Mus musculus Ctso, Cathepsin O

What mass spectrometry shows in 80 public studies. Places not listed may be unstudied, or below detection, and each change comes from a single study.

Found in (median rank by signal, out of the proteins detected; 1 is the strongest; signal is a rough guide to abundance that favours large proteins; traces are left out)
- urine  no. 250 of 1300 (2 studies, 220 to 280)
- cerebrospinal fluid  no. 550 of 1900 (4 studies, 340 to 620)
- blood plasma  no. 620 of 1200 (4 studies, 610 to 1500)
- astrocytes  no. 1600 of 6800 (2 studies)
- RAW264.7 cells  no. 1500 of 2800 (1 study)
- podocytes  no. 2800 of 7400 (1 study)
- pancreatic islets  no. 3100 of 8400 (3 studies, 2000 to 3800)
- microglia  no. 2800 of 6100 (6 studies, 1900 to 4600)
- gonadal white adipocytes  no. 3400 of 7600 (1 study)
- lung  no. 4300 of 9700 (1 study)
- subcutaneous adipose tissue  no. 3400 of 6200 (2 studies, 2300 to 4500)
- liver  no. 3400 of 6000 (32 studies, middle half 3000 to 3900)
- subcutaneous white adipose tissue  no. 3800 of 6900 (2 studies, 3400 to 4200)
- visceral adipose tissue  no. 3700 of 6300 (2 studies, 2700 to 4600)
- kidney glomerulus  no. 4400 of 8800 (1 study)
- gonadal adipose tissue  no. 3700 of 6400 (1 study)
- splenic red pulp macrophages  no. 3800 of 6400 (1 study)
- brain  no. 4700 of 9500 (2 studies, 3100 to 6300)
- cultured microglia  no. 4100 of 7000 (1 study)
- bone marrow  no. 4000 of 6200 (1 study)
- peritoneal macrophages  no. 4400 of 6800 (1 study)
- bone marrow-derived macrophages  no. 4200 of 6200 (3 studies, 3900 to 4500)
- cortical astrocytes  no. 4300 of 6500 (1 study)
- IMG microglial cells  no. 5000 of 8300 (1 study)
- fibroblasts  no. 5100 of 7900 (1 study)
- brain endothelial cells  no. 4900 of 7200 (1 study)
- spleen  no. 4900 of 7400 (2 studies, 4400 to 5400)
- kidney  no. 5700 of 9200 (2 studies, 5400 to 6100)
- BV-2 cells  no. 5600 of 8100 (1 study)
- glomeruli  no. 6700 of 9700 (1 study)

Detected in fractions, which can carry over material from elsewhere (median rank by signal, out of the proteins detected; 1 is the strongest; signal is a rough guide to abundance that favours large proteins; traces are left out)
- brain microvessels, microvascular fragments  no. 2300 of 9100 (1 study)

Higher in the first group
- Compound 27 Elovl1 inhibitor (5 days) vs vehicle, in cytoplasmic fraction of bone marrow cells from INR leukemic mice co-cultured with bone marrow endothelial cells: 1.5× (n=3)
- SGC-0946 vs DMSO, in mouse CD8 T cells activated and expanded in culture for 8 days: 1.5× (n=4)
- pexidartinib (PLX3397) microglia depletion vs untreated control, in cerebrospinal fluid of 3-month-old C57BL/6J mice: 2.3× (n=9)
- IgE and IL-4 vs untreated, in cultured primary mouse mast cells: 1.6× (n=4)

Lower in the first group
- CD3/CD28 stimulation for 48 h vs not stimulated, Foxk1 knockout, in CD8+ T cells from wild-type mice: quantified only in KO unstimulated (n=4)
- LPS (24 h) vs untreated, in wild type cells, in immortalized adult-derived mouse microglial (IMG) cells: 1.6× (n=3)
- hepatocyte Tsc1 knockout with RagA GTP vs wild type, in livers of adult female mice after 24 h fasting: 1.4× (n=4)
- Neisseria OMVs (50 µg/mL, 24 h) vs PBS, in mouse macrophages in culture: 2.2× (n=3)
- BB94 vs DMSO, in conditioned medium of cultured pancreatic cancer cells derived from KPCP mouse tumors: 2.5× (n=3)

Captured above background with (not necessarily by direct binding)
- LysoTag lysosome IP vs mock IP, wild-type VPS35, in anti-HA pull-downs from immortalized mouse embryonic fibroblasts: 15× (n=6)
- LysoTag lysosome IP vs mock IP, VPS35 D620N, in anti-HA pull-downs from immortalized mouse embryonic fibroblasts: quantified only in D620N lysosome IP (n=6)
- LysoTag lysosome IP vs mock IP, in anti-HA pull-downs from homozygous VPS35 D620N knock-in mouse embryonic fibroblasts: 14× (n=6)
- LysoTag (L+) lysosome IP vs control (L-) IP, in lysosome immunoprecipitates from liver of adult mice: 120× (n=3)
- TMEM192-3xHA anti-HA LysoIP vs untagged background, cells expressing human APOE4, in anti-HA lysosome immunoprecipitates from mouse Neuro-2a neuroblastoma cells: 16× (n=3)

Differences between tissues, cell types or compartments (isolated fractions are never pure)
- liver vs brain, in Mus musculus: 1.7× higher (n=2)